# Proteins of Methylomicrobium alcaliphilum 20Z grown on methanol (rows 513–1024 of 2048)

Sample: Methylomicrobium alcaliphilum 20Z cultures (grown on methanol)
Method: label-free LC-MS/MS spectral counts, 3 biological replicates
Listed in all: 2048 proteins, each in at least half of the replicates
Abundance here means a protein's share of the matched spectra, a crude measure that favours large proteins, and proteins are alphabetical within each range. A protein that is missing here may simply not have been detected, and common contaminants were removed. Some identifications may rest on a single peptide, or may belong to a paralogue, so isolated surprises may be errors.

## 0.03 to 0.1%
CCE21731.1 (putative Outer membrane autotransporter barrel domain protein); CCE21749.1 (putative cAMP-binding protein-catabolite gene activator and regulatory subunit of cAMP-dependent protein kinase); CCE21794.1 (conserved hypothetical protein); CCE21813.1 (YceI family protein); CCE21860.1 (Thiazole synthase); CCE21861.1; CCE21937.1 (conserved protein of unknown function); CCE21954.1 (Sulfate-binding protein precursor (Sulfate starvation-induced protein 2) (SSI2)); CCE22009.1 (protein of unknown function); CCE22027.1 (Chromosome partitioning protein ParB); CCE22032.1 (ATP synthase subunit delta); CCE22104.1 (4-hydroxy-3-methylbut-2-enyl diphosphate reductase); CCE22142.1 (protein of unknown function); CCE22194.1 (Putative protein-export membrane protein SecD); CCE22305.1 (conserved protein of unknown function); CCE22322.1 (conserved protein of unknown function); CCE22347.1 (conserved protein of unknown function); CCE22569.1 (putative 3-mercaptopyruvate sulfurtransferase); CCE22585.1 (conserved protein of unknown function); CCE22653.1 (Rhodanese domain protein); CCE22654.1 (Outer membrane efflux protein); CCE22656.1 (Conserved hypothetical protein, putative oxidoreductase); CCE22671.1 (conserved protein of unknown function); CCE22713.1 (putative peptidase M48).
CCE22736.1 (Peptidoglycan-associated lipoprotein); CCE22799.1 (conserved protein of unknown function); CCE22814.1 (Glycogen phosphorylase); CCE22857.1 (conserved protein of unknown function); CCE22866.1 (protein of unknown function); CCE22893.1 (Curli production assembly/transport component CsgG (fragment)); CCE22935.1 (conserved exported protein of unknown function); CCE22958.1 (Formylmethanofuran--tetrahydromethanopterin formyltransferase); CCE22968.1 (putative dual serine/threonine-protein kinase/phosphatase); CCE22971.1 (TM2 domain containing protein); CCE22975.1 (conserved protein of unknown function); CCE22986.1 (10 kDa chaperonin (Protein Cpn10) (groES protein)); CCE22995.1 (NADH:ubiquinone oxidoreductase, subunit G, iron-sulfur binding); CCE22997.1 (OmpA/MotB domain protein); CCE23012.1 (1-deoxy-D-xylulose-5-phosphate synthase (1-deoxyxylulose-5-phosphate synthase) (DXP synthase) (DXPS)); CCE23025.1 (CHAD domain containing protein); CCE23060.1 (NAD(P)-dependent methylene tetrahydromethanopterin dehydrogenase); CCE23101.1 (protein of unknown function); CCE23177.1 (Amidophosphoribosyltransferase (Glutamine phosphoribosylpyrophosphate amidotransferase) (ATASE) (GPATase)); CCE23248.1 (Homoserine dehydrogenase); CCE23270.1 (Histone family protein nucleoid-structuring protein H-NS); CCE23278.1 (Conserved hypothetical protein, putative N-acetyltransferase); CCE23347.1 (Dienelactone hydrolase); CCE23399.1 (conserved protein of unknown function).
CCE23400.1 (exported protein of unknown function); CCE23415.1 (conserved protein of unknown function); CCE23482.1 (SH3 type 3 domain protein); CCE23487.1 (VacJ family lipoprotein); CCE23488.1 (NADPH-dependent FMN reductase); CCE23492.1 (Transcription elongation factor greA (Transcript cleavage factor greA)); CCE23513.1 (putative fumarate hydratase); CCE23525.1 (Putative stress-induced morphogen BolA protein); CCE23529.1 (conserved protein of unknown function); CCE23600.1 (Single-stranded DNA-binding protein (SSB) (Helix-destabilizing protein)); CCE23610.1 (conserved exported protein of unknown function); CCE23613.1 (putative outer membrane protein); CCE23620.1 (putative cytoplasmic protein,sciE); CCE23625.1 (protein of unknown function); CCE23694.1 (Peptide chain release factor 2 (RF-2)); CCE23727.1 (putative transmembrane protein); CCE23856.1 (conserved protein of unknown function); CCE23875.1 (conserved protein of unknown function); CCE23903.1 (Transcription-repair-coupling factor); CCE23908.1 (conserved protein of unknown function); CCE23911.1 (putative signal transduction protein with CBS domains); CCE23930.1 (conserved protein of unknown function); CCE23962.1 (Pyridine nucleotide-disulphide oxidoreductase family protein); CCE24026.1 (Multidrug resistance protein).
CCE24072.1 (Diguanylate cyclase with PAS/PAC sensor (modular protein)); CCE24111.1 (Peptidase S45 penicillin amidase); CCE24149.1 (protein of unknown function); CCE24154.1 (exported protein of unknown function); CCE24176.1 (bifunctional P-protein); CCE24249.1 (PRC-barrel domain protein); CCE24265.1 (conserved protein of unknown function); CCE24327.1 (putative extracellular solute-binding protein); CCE24377.1 (conserved protein of unknown function); CCE24378.1 (putative formyl transferase); CCE24380.1 (putative phenylacetate--CoA ligase); CCE24381.1 (putative AMP-dependent synthetase and ligase); CCE24407.1 (Sugar transferase, PEP-CTERM/EpsH1 system associated); CCE24413.1 (protein of unknown function); CCE24447.1 (Nodulation efficiency protein D); CCE24448.1 (Conserved hypothetical protein, putative membrane protease); CCE24466.1 (conserved membrane protein of unknown function); CCE24486.1 (Peptidase S8 and S53 subtilisin kexin sedolisin); CCE24492.1 (conserved exported protein of unknown function); CCE24509.1 (Carbon storage regulator homolog); CCE24524.1 (putative sucrose phosphorylase); CCE24544.1 (Methyl-accepting chemotaxis sensory transducer); CCE24582.1 (6,7-dimethyl-8-ribityllumazine synthase (Lumazine synthase)(riboflavin synthase beta chain)); CCE24619.1 (Multicopper oxidase type 3).
CCE24620.1 (Disulfide bond isomerase, DsbC/G-like protein); CCE24678.1 (cold shock protein, RNA helicase co-factor, RNA co-chaperone); CCE24708.1 (Extracellular solute-binding protein family 5); CCE24720.1 (conserved protein of unknown function); CCE24737.1 (HemY domain protein); CCE24760.1 (putative radical SAM protein); CCE24761.1 (Squalene/phytoene synthase); CCE24771.1 (conserved exported protein of unknown function); CCE24822.1 (Chemotaxis phosphatase, CheZ); CCE24833.1 (Flagellar motor switch protein FliN); CCE24871.1 (Putative Phosphate starvation-inducible protein PhoH-like); CCE24877.1 (conserved protein of unknown function); CCE24888.1 (serine hydroxymethyltransferase); CCE24905.1 (Putative Type IV pilus assembly protein PilM); CCE24923.1 (putative S-adenosyl-L-methionine-dependent methyltransferase, UbiE-related); CCE24953.1 (sulfite/nitrite reductase); CCE24997.1 (50S ribosomal protein L15); CCE25021.1 (30S ribosomal subunit protein S12); CCE25027.1 (50S ribosomal protein L11); CCE25037.1 (Peptide chain release factor 1 (RF-1)); CCE25057.1 (putative transcription accessory protein TEX); CCE25091.1 (Methionyl-tRNA formyltransferase); CCE25095.1 (two-component sigma-54 specific nitrogen transcriptional regulator, Fis subfamily); CCE25096.1 (50S ribosomal protein L13).
CCE25101.1 (MxaL protein involved in methanol oxidation); CCE25102.1 (MxaK protein involved in methanol oxidation); CCE25154.1 (Methenyltetrahydrofolate cyclohydrolase); CCE25200.1 (UDP-N-acetyl-D-mannosaminuronic acid dehydrogenase); CCE25250.1 (putative enzyme); CCE25296.1 (Ribonuclease PH (RNase PH) (tRNA nucleotidyltransferase)); CCE25346.1 (Type I secretion outer membrane protein, TolC family); CCE25348.1 (conserved protein of unknown function); CCE25390.1 (putative methyl-accepting chemotaxis protein IV); CCE25398.1 (ATP synthase subunit alpha 2); CCE25466.1 (conserved protein of unknown function); CCE25507.1 (conserved exported protein of unknown function); CCE25569.1 (Import inner membrane translocase subunit Tim44); CCE25589.1 (putative oxidoreductase FAD/NAD(P)-binding); CCE25622.1 (conserved protein of unknown function, AsmA-related); CCE25634.1 (putative peptidase); WP_014146661.1 (arginine--tRNA ligase); WP_014146899.1 (cytochrome c); WP_014147288.1 (Superfamily II DNA/RNA helicase SNF2 family); WP_014147474.1 (Fe2+-dependent dioxygenase); WP_014147584.1 (cytochrome c); WP_014147629.1 (glutamate--tRNA ligase); WP_014147712.1 (transpeptidase, partial); WP_014147800.1 (hopanoid C-3 methylase HpnR).
WP_014147842.1 (dihydrolipoyl dehydrogenase); WP_014147978.1 (bifunctional 3-demethylubiquinone 3-O-methyltransferase/2-octaprenyl-6-hydroxy phenol methylase); WP_014147994.1 (precorrin-3B C(17)-methyltransferase); WP_014148278.1 (monothiol glutaredoxin, Grx4 family); WP_014148327.1 (hypothetical protein); WP_014148390.1 (proline--tRNA ligase); WP_014148476.1 (Fe-S cluster assembly protein SufB); WP_014148717.1 (23S rRNA (uracil(1939)-C(5))-methyltransferase); WP_014148776.1 (cytochrome c oxidase subunit I); WP_014148799.1 (glutamine--tRNA ligase); WP_014148883.1 (methenyltetrahydromethanopterin cyclohydrolase); WP_014148931.1 (transpeptidase); WP_014148957.1 (c-type cytochrome biogenesis protein CcmI); WP_014149109.1 (glutamine-synthetase adenylyltransferase); WP_014149121.1 (succinate dehydrogenase flavoprotein subunit); WP_014149280.1 (pleiotropic regulatory protein); WP_014149333.1 (gamma-glutamyltransferase); WP_014149347.1 (3,4-dihydroxy-2-butanone-4-phosphate synthase); WP_014149351.1 (type II secretion system protein GspD); WP_014149400.1 (RNA polymerase-associated protein RapA); WP_014149453.1 (citrate (Si)-synthase); WP_014149634.1 (glycogen debranching enzyme); WP_014149715.1 (sigma-54-dependent Fis family transcriptional regulator); WP_014149866.1 (methanol oxidation system protein MoxJ).
WP_014149874.1 (MBL fold metallo-hydrolase); WP_014149925.1 (starch synthase); WP_014149959.1 (bifunctional demethylmenaquinone methyltransferase/2-methoxy-6-polyprenyl-1,4-benzoquinol methylase); WP_014150013.1 (UDP-N-acetylmuramate--L-alanine ligase); WP_014150190.1 (phage integrase); WP_014150215.1 (sulfite reductase subunit beta); WP_014150281.1 (molybdenum cofactor biosynthesis protein); WP_046061156.1 (colanic acid biosynthesis glycosyltransferase WcaL); WP_046061498.1 (cysteine sulfinate desulfinase).

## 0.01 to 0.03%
CCE21706.1 (DNA polymerase III subunit beta); CCE21748.1 (conserved protein of unknown function); CCE21775.1 (Rhodanese domain protein); CCE21777.1 (Imidazoleglycerol-phosphate dehydratase (IGPD)); CCE21817.1 (Mammalian cell entry related domain protein); CCE21853.1 (Fumarylacetoacetate hydrolase domain-containing protein 2); CCE21871.1 (conserved protein of unknown function); CCE21894.1 (conserved protein of unknown function); CCE21941.1 (conserved exported protein of unknown function); CCE21947.1 (conserved membrane protein of unknown function); CCE21967.1 (conserved protein of unknown function); CCE21978.1 (putative ATPase); CCE21980.1 (conserved protein of unknown function, DUF336); CCE21985.1 (protein of unknown function); CCE22006.1 (Competence protein ComM); CCE22022.1 (Putative AAA ATPase); CCE22026.1 (chromosome partitioning protein); CCE22079.1 (conserved exported protein of unknown function); CCE22080.1 (conserved protein of unknown function); CCE22082.1 (protein of unknown function); CCE22085.1 (GTP pyrophosphokinase); CCE22091.1 (Thiol:disulfide interchange protein DsbA); CCE22092.1 (Diguanylate cyclase); CCE22120.1 (Electron transport complex protein rnfG); CCE22152.1 (3-hydroxyacyl-CoA dehydrogenase NAD-binding); CCE22156.1 (Pilus retraction protein PilT).
CCE22201.1 (histidine tRNA synthetase (Histidine--tRNA ligase) (HisRS)); CCE22202.1 (conserved protein of unknown function); CCE22218.1 (conserved exported protein of unknown function); CCE22237.1 (ABC transporter substrate-binding protein); CCE22240.1 (ATP-dependent RNA helicase); CCE22260.1 (Orotidine 5'-phosphate decarboxylase); CCE22270.1 (GTP-binding protein LepA); CCE22311.1 (fructokinase); CCE22315.1 (conserved protein of unknown function); CCE22350.1 (putative septum site-determining protein minC); CCE22364.1 (Poly(A) polymerase); CCE22448.1 (Lateral flagellin); CCE22460.1 (Tungsten-containing aldehyde ferredoxin oxidoreductase); CCE22464.1 (conserved protein of unknown function); CCE22465.1 (Lanosterol 14-alpha demethylase); CCE22474.1 (conserved protein of unknown function); CCE22484.1 (Methyl-accepting chemotaxis protein); CCE22513.1 (exported protein of unknown function); CCE22543.1 (putative phosphotransferase:kinase); CCE22549.1 (protein of unknown function); CCE22562.1 (Response regulator receiver protein); CCE22581.1 (exported protein of unknown function); CCE22584.1 (conserved protein of unknown function); CCE22586.1 (putative PAS/PAC sensor protein); CCE22595.1 (integration host factor, alpha subunit); CCE22596.1 (Transcriptional regulator, MerR family).
CCE22612.1 (Cytochrome P460); CCE22614.1 (PAS/PAC sensor signal transduction histidine kinase); CCE22634.1 (conserved protein of unknown function); CCE22714.1 (oligoribonuclease); CCE22719.1 (putative methyltransferase CheR); CCE22726.1 (Phosphoserine phosphatase); CCE22727.1 (conserved hypothetical protein); CCE22775.1 (conserved protein of unknown function); CCE22787.1 (Nitroreductase); CCE22796.1 (conserved protein of unknown function); CCE22811.1 (Cytochrome c class I); CCE22823.1 (DNA mismatch repair protein MutS); CCE22837.1 (Glutathione reductase); CCE22855.1 (Autoinducer 2-degrading protein lsrG); CCE22915.1 (Recombination-associated protein rdgC); CCE22918.1 (conserved protein of unknown function); CCE22925.1 (diaminopimelate decarboxylase); CCE22947.1 (conserved protein of unknown function); CCE22959.1 (Formylmethanofuran dehydrogenase subunit C); CCE22966.1 (Phenazine biosynthesis protein PhzF family); CCE22969.1 (Putative formate/nitrate transporter); CCE22972.1 (Universal stress protein A homolog 2); CCE23011.1 (conserved protein of unknown function); CCE23014.1 (Copper resistance protein CopC); CCE23024.1 (Cobyrinic acid ac-diamide synthase); CCE23027.1 (ABC-type phosphate transport system, periplasmic component).
CCE23030.1 (Phosphate import ATP-binding protein); CCE23033.1 (DNA-3-methyladenine glycosylase I (3-methyladenine-DNA glycosylase I) (TAG I) (DNA-3-methyladenine glycosidase I)); CCE23051.1 (2-dehydro-3-deoxy-phosphogluconate aldolase); CCE23065.1 (conserved protein of unknown function); CCE23067.1 (Penicillin-binding protein 1B); CCE23072.1 (Arsenite methyltransferase); CCE23118.1 (Glycosyl transferase, group 1); CCE23119.1 (CBS domain protein (Hemolysins and related protein family)); CCE23127.1 (conserved protein of unknown function); CCE23166.1 (conserved protein of unknown function); CCE23172.1 (tryptophan synthase, alpha chain); CCE23178.1 (O-succinylhomoserine sulfhydrylase); CCE23234.1 (Putative biopolymer transport ExbB protein); CCE23242.1 (putative biopolymer transport protein ExbB-like); CCE23249.1 (Threonine synthase); CCE23303.1 (phosphatidylserine decarboxylase); CCE23307.1 (Cell division protein ZipA); CCE23321.1 (DNA ligase); CCE23325.1 (Multi-sensor hybrid histidine kinase); CCE23346.1 (putative Protein-tyrosine-phosphatase); CCE23369.1 (putative RND transporter translocase subunit); CCE23378.1 (D-Glucan glucanohydrolase (alpha amylase)); CCE23404.1 (Protein-L-isoaspartate O-methyltransferase 2); CCE23411.1 (Bacterioferritin (BFR) (Cytochrome b-557.5)); CCE23484.1 (succinylornithine transaminase, also has acetylornitine transaminase activity, PLP-dependent); CCE23508.1 (Cytochrome c family protein).
CCE23512.1 (conserved exported protein of unknown function); CCE23526.1 (Protein yciI); CCE23544.1 (2-alkenal reductase); CCE23561.1 (DNA repair protein RecN (Recombination protein N)); CCE23567.1 (dihydrodipicolinate reductase); CCE23573.1 (conserved protein of unknown function); CCE23580.1 (putative L-sorbosone dehydrogenase); CCE23601.1 (Chemotaxis protein PomA); CCE23615.1 (putative phosphoprotein phosphatase); CCE23627.1 (Type VI secretion system Vgr family protein); CCE23630.1 (Rhs-family protein); CCE23643.1 (putative Mitogen-activated protein kinase kinase); CCE23661.1 (Aminotransferase class V); CCE23730.1 (protein of unknown function); CCE23733.1 (conserved protein of unknown function); CCE23735.1 (3-octaprenyl-4-hydroxybenzoate decarboxylase); CCE23756.1 (Type I site-specific deoxyribonuclease, HsdR family); CCE23829.1 (conserved protein of unknown function); CCE23857.1 (protein of unknown function); CCE23866.1 (conserved protein of unknown function); CCE23897.1 (putative anti-sigma regulatory factor, serine/threonine protein kinase); CCE23913.1 (putative thiamine biosynthesis lipoprotein ApbE); CCE23923.1 (Dihydroorotase (DHOase)); CCE23932.1 (conserved exported protein of unknown function); CCE23968.1 (putative nitrate reductase); CCE23983.1 (conserved protein of unknown function).
CCE24011.1 (conserved protein of unknown function); CCE24014.1 (protein of unknown function); CCE24025.1 (conserved exported protein of unknown function); CCE24027.1 (putative Efflux transporter, RND family, MFP subunit, AcrA/E family); CCE24033.1 (protein of unknown function); CCE24066.1 (Glycine cleavage system H protein); CCE24070.1 (putative Histidine kinase); CCE24086.1 (conserved hypothetical protein); CCE24124.1 (putative Efflux transporter, RND family, MFP subunit); CCE24139.1 (Cob(I)yrinic acid a,c-diamide adenosyltransferase); CCE24142.1 (ABC-type phosphate/phosphonate transport system periplasmic component); CCE24143.1 (PAS sensor protein); CCE24173.1 (3-enolpyruvylshikimate-5-phosphate synthetase); CCE24182.1 (Cytochrome C biogenesis protein); CCE24192.1 (putative phosphorylase, carbohydrate binding); CCE24207.1 (conserved protein of unknown function); CCE24216.1 (conserved protein of unknown function); CCE24218.1 (MCP methyltransferase/methylesterase, CheR/CheB); CCE24223.1 (conserved protein of unknown function); CCE24230.1 (conserved protein of unknown function); CCE24279.1 (GTP-binding protein HSR1-related protein); CCE24315.1 (Siroheme synthase); CCE24354.1 (succinate dehydrogenase (ubiquinone), Fe-S protein); CCE24361.1 (Asparagine synthase (Glutamine-hydrolyzing)); CCE24374.1 (Methyltransferase type 12); CCE24391.1 (protein of unknown function).
CCE24406.1 (putative Glycosyl transferase group 1); CCE24411.1 (lipopolysaccharide biosynthesis protein, putative TDP-4-oxo-6-deoxy-D-glucose transaminase); CCE24431.1 (Undecaprenyl-phosphate galactosephosphotransferase); CCE24441.1 (Cysteine desulfurase); CCE24465.1 (conserved protein of unknown function); CCE24468.1 (Molybdopterin biosynthesis protein MoeB); CCE24489.1 (exported protein of unknown function); CCE24496.1 (Bifunctional protein aas); CCE24519.1 (acetate kinase); CCE24534.1 (Diguanylate cyclase); CCE24545.1 (conserved protein of unknown function); CCE24548.1 (Metallo-beta-lactamase family protein); CCE24572.1 (conserved exported protein of unknown function); CCE24577.1 (conserved protein of unknown function); CCE24599.1 (Glycosyl transferase group 1); CCE24606.1 (CheW protein); CCE24609.1 (conserved protein of unknown function); CCE24618.1 (putative Phosphonate-transporting ATPase); CCE24633.1 (2-octaprenyl-3-methyl-6-methoxy-1,4-benzoquinol hydroxylase); CCE24639.1 (Elongation factor P); CCE24647.1 (Alkyl hydroperoxide reductase/thiol specific antioxidant/Mal allergen); CCE24665.1 (putative Outer membrane autotransporter barrel domain protein); CCE24671.1 (putative nitrogen regulatory protein P-II); CCE24677.1 (exported protein of unknown function); CCE24701.1 (putative GGDEF/EAL-domain containing protein); CCE24765.1 (Aminotransferase class-III).
CCE24773.1 (conserved membrane protein of unknown function); CCE24774.1 (Forkhead-associated protein); CCE24775.1 (Type IV pilus assembly PilZ); CCE24795.1 (putative thymidine phosphorylase); CCE24798.1 (putative methyl-accepting chemotaxis sensory transducer); CCE24815.1; CCE24854.1 (protein of unknown function); CCE24862.1 (Conserved hypothetical protein, putative translation factor); CCE24870.1 (Putative peroxiredoxin Bcp (Thioredoxin reductase) (Bacterioferritin comigratory protein homolog)); CCE24886.1 (Bifunctional protein mdtA); CCE24892.1 (phosphomannomutase); CCE24902.1 (Pilus assembly protein PilP (fragment)); CCE24912.1 (aspartokinase); CCE24924.1 (NmmA (fragment)); CCE24943.1 (conserved protein of unknown function); CCE25003.1 (30S ribosomal subunit protein S14); CCE25008.1 (50S ribosomal protein L29); CCE25009.1 (50S ribosomal subunit protein L16); CCE25012.1 (30S ribosomal subunit protein S19); CCE25016.1 (50S ribosomal subunit protein L3); CCE25025.1 (50S ribosomal protein L10); CCE25051.1 (Membrane-bound lytic murein transglycosylase B (modular protein)); CCE25052.1 (Putative penicillin-binding (D-alanyl-d-alanine carboxypeptidase) transmembrane protein); CCE25058.1 (conserved exported protein of unknown function); CCE25071.1 (spermidine synthase); CCE25075.1 (conserved protein of unknown function).
CCE25078.1 (conserved exported protein of unknown function); CCE25079.1 (exported protein of unknown function); CCE25105.1 (putative MxaS protein involved in methanol oxidation); CCE25120.1 (conserved protein of unknown function); CCE25122.1 (Ribosomal protein S6 modification protein); CCE25142.1 (Putative nitrilase); CCE25166.1 (4-alpha-glucanotransferase); CCE25169.1 (1,4-alpha-glucan branching enzyme); CCE25172.1 (Putative chaperone surA); CCE25179.1 (Flagellar basal body-associated protein FliL); CCE25197.1 (conserved exported protein of unknown function); CCE25209.1 (Guanosine-3',5'-bis(diphosphate) 3'-pyrophosphohydrolase ((ppGpp)ase) (Penta-phosphate guanosine-3'-pyrophosphohydrolase)); CCE25210.1 (RutC family protein in vnfA 5'region); CCE25214.1 (glutamate-1-semialdehyde 2,1-aminomutase); CCE25229.1 (putative signal transduction histidine kinase); CCE25243.1 (30S ribosomal protein S20); CCE25256.1 (D-alanine--D-alanine ligase B (D-alanylalanine synthetase B) (D-Ala-D-Ala ligase B)); CCE25259.1; CCE25271.1 (conserved protein of unknown function); CCE25278.1 (Exodeoxyribonuclease V, beta subunit); CCE25300.1 (Ferrochelatase); CCE25304.1 (VacJ family lipoprotein); CCE25309.1 (AMMECR1 domain protein); CCE25315.1 (Conserved hypothetical protein); CCE25384.1 (conserved protein of unknown function, DUF336); CCE25385.1 (Acyl-CoA thioesterase I precursor (Protease I) (Lysophospholipase L1) (Lecithinase B)).
CCE25405.1 (UDP-N-acetylmuramate:L-alanyl-gamma-D-glutamyl-meso-diaminopimelate ligase (Murein peptide ligase)); CCE25415.1 (protein of unknown function); CCE25471.1 (protein of unknown function); CCE25474.1 (Exodeoxyribonuclease V, gamma subunit); CCE25534.1 (putative transcriptional regulator, Crp/Fnr family); CCE25536.1 (50S ribosomal subunit protein L28); CCE25548.1 (conserved protein of unknown function); CCE25551.1 (conserved hypothetical protein); CCE25558.1 (conserved exported protein of unknown function); CCE25563.1 (conserved exported protein of unknown function); CCE25602.1 (Pyridine nucleotide-disulphide oxidoreductase family protein); CCE25616.1 (ATP-dependent RNA helicase rhlB); CCE25639.1 (conserved protein of unknown function); CCE25648.1 (conserved protein of unknown function); CCE25668.1 (Carbohydrate kinase, PfkB family); CCE25688.1 (conserved exported protein of unknown function); WP_014146601.1 (protein translocase TatA); WP_014146604.1 (lipase); WP_014146624.1 (GMP synthetase); WP_014146779.1 (RNA-splicing ligase RtcB); WP_014146936.1 (GDP-mannose 4,6-dehydratase); WP_014146969.1 (bifunctional ornithine acetyltransferase/N-acetylglutamate synthase); WP_014147006.1 (nucleoside-diphosphate kinase); WP_014147040.1 (lactate dehydrogenase); WP_014147080.1 (RNA polymerase sigma factor RpoE); WP_014147099.1 (pyrroloquinoline quinone biosynthesis protein C).
WP_014147100.1 (pyrroloquinoline quinone biosynthesis protein B); WP_014147104.1 (dihydroorotate dehydrogenase 2); WP_014147143.1 (ABC transporter ATP-binding protein); WP_014147150.1 (RNA polymerase sigma-54 factor); WP_014147154.1 (cell division topological specificity factor MinE); WP_014147179.1 (type IV-A pilus assembly ATPase PilB); WP_014147349.1 (hypothetical protein); WP_014147371.1 (NAD+ synthase); WP_014147504.1 (glycine cleavage system aminomethyltransferase T); WP_014147524.1 (phosphoglycerate dehydrogenase); WP_014147531.1 (Tol-Pal system subunit TolQ); WP_014147612.1 (NAD-dependent malic enzyme); WP_014147631.1 (exosortase system-associated protein, TIGR04073 family); WP_014147648.1 (cytochrome c); WP_014147659.1 (cytochrome c oxidase subunit I); WP_014147704.1 (L-serine ammonia-lyase); WP_014147759.1 (hypothetical protein); WP_014147774.1 (pyridine nucleotide-disulfide oxidoreductase); WP_014147811.1 (hopanoid biosynthesis-associated RND transporter HpnN); WP_014147944.1 (3-deoxy-8-phosphooctulonate synthase); WP_014147955.1 (ribose 5-phosphate isomerase A); WP_014147980.1 (S-methyl-5-thioribose-1-phosphate isomerase); WP_014147983.1 (alpha-amylase, partial); WP_014148079.1 (mechanosensitive ion channel protein MscS); WP_014148115.1 (two-component system response regulator); WP_014148255.1 (4-hydroxy-tetrahydrodipicolinate synthase).
WP_014148357.1 (nucleotide exchange factor GrpE); WP_014148364.1 (MBL fold metallo-hydrolase); WP_014148372.1 (zinc metalloprotease HtpX); WP_014148437.1 (FAD-dependent pyridine nucleotide-disulfide oxidoreductase); WP_014148442.1 (hydrogenase expression/formation protein HypE); WP_014148459.1 (exosortase system-associated protein, TIGR04073 family); WP_014148483.1 (iron-sulfur cluster assembly scaffold protein); WP_014148614.1 (GTP-binding protein YchF); WP_014148696.1 (exodeoxyribonuclease I); WP_014148720.1 (cysteine synthase B); WP_014148722.1 (two-component system response regulator); WP_014148771.1 (signal recognition particle-docking protein FtsY); WP_014148953.1 (3-phosphoserine/phosphohydroxythreonine aminotransferase); WP_014148962.1 (cytochrome c biogenesis protein CcmE); WP_014149094.1 (serine hydrolase); WP_014149103.1 (M18 family aminopeptidase); WP_014149104.1 (peptide-methionine (R)-S-oxide reductase); WP_014149112.1 (exopolyphosphatase); WP_014149128.1 (glycosyltransferase WbuB); WP_014149148.1 (pyridoxal-dependent decarboxylase, exosortase A system-associated); WP_014149189.1 (two-component system response regulator); WP_014149195.1 (adenylyl-sulfate kinase); WP_014149196.1 (UDP-glucose 4-epimerase); WP_014149226.1 (two-component system response regulator); WP_014149236.1 (PEP-CTERM domain protein); WP_014149274.1 (aspartate kinase).
WP_014149289.1 (fructose-bisphosphatase); WP_014149388.1 (di-trans,poly-cis-decaprenylcistransferase); WP_014149390.1 (UMP kinase); WP_014149502.1 (hydroxymethylbilane synthase); WP_014149524.1 (squalene-hopene cyclase); WP_014149551.1 (outer membrane protein assembly factor BamA); WP_014149618.1 (23S rRNA pseudouridylate synthase B); WP_014149625.1 (UDP-3-O-(3-hydroxymyristoyl)glucosamine N-acyltransferase); WP_014149644.1 (D-glycerate dehydrogenase); WP_014149671.1 (L-ectoine synthase); WP_014149702.1 (prepilin-type N-terminal cleavage/methylation domain-containing protein); WP_014149712.1 (succinate--CoA ligase subunit alpha); WP_014149787.1 (50S ribosomal protein L25/general stress protein Ctc); WP_014149809.1 (cytochrome c550); WP_014149854.1 (PLP-dependent threonine dehydratase); WP_014149880.1 (ribosomal protein S12 methylthiotransferase); WP_014149928.1 (LPS-assembly protein LptD); WP_014149993.1 (nicotinate-nucleotide diphosphorylase (carboxylating)); WP_014150018.1 (UDP-N-acetylmuramoylalanyl-D-glutamate--2, 6-diaminopimelate ligase); WP_014150095.1 (transcriptional regulator, partial); WP_014150436.1 (short-chain dehydrogenase/reductase); WP_046061070.1 (hypothetical protein); WP_046061196.1 (ABC transporter substrate-binding protein).